# Os04g0421900 Exocyst complex component SEC5, Oryza sativa

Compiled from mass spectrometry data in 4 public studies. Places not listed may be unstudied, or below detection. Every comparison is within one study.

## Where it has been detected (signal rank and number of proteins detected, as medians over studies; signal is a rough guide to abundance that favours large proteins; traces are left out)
- leaf; rank 1900 of 7500 (3 studies, 1300 to 2700)
- shoot (Oryza sativa with Rhizoctonia solani); rank 1500 of 4300 (1 study)
- shoot; rank 1500 of 4300 (1 study)
- seed; rank 2200 of 6000 (1 study)

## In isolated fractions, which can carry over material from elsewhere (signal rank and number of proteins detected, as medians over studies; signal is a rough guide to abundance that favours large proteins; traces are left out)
- shoot, extracellular vesicles; rank 380 of 3900 (1 study)
- shoot, extracellular vesicles (Oryza sativa with Rhizoctonia solani); rank 400 of 3300 (1 study)